== HexCer d44:2 ==

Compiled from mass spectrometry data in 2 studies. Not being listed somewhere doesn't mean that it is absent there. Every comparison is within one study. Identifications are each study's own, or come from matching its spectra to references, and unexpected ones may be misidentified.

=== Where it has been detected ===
- basal ganglia (Mus musculus); 2 studies
- cerebellum (Mus musculus); 2 studies
- hypothalamus (Mus musculus); 2 studies
- medulla (Mus musculus); 2 studies
- midbrain (Mus musculus); 2 studies
- pons (Mus musculus); 2 studies
- thalamus (Mus musculus); 2 studies
- cerebral cortex (Mus musculus); 1 study
- hippocampus (Mus musculus); 1 study
- olfactory bulb (Mus musculus); 1 study

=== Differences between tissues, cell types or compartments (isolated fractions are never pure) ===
- brain regions of 92-week-old wild-type C57BL/6N mice; cerebellum vs cerebral cortex: 1.8-fold lower (n=16)